== leuA, 2-isopropylmalate synthase, Pseudomonas aeruginosa ==

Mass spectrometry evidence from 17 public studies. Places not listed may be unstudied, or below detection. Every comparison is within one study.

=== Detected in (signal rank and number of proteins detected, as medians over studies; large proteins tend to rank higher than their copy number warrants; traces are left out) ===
  cultured cells (Pseudomonas aeruginosa with Pseudomonas phage phiKZ)  #520 of 3000 (2 studies, 500 to 540)
  cultured cells  #600 of 2800 (15 studies, middle half 450 to 830)
  pellicle biofilm  #490 of 1800 (1 study)
  cultured cells (Pseudomonas aeruginosa with Pseudomonas phage WCHPA-P1)  #920 of 3400 (1 study)
  intracellular in epithelial cells (Pseudomonas aeruginosa with Homo sapiens)  #1700 of 4200 (1 study)

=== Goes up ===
  Pseudomonas aeruginosa UCBPP-PA14 cells in MOPS minimal medium | transition to carbon starvation (immediately after switch) vs 48 h nitrogen starvation | 1.8-fold (n=4)
  Pseudomonas aeruginosa UCBPP-PA14 cells in MOPS minimal medium | nutrient-replete growth vs 48 h nitrogen starvation | 6.6-fold (n=4)

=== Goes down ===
  Pseudomonas aeruginosa clinical isolate LESB58 grown in cation-adjusted Mueller-Hinton broth | carbenicillin (4 h) vs untreated 4 h control | 1.6-fold (n=4)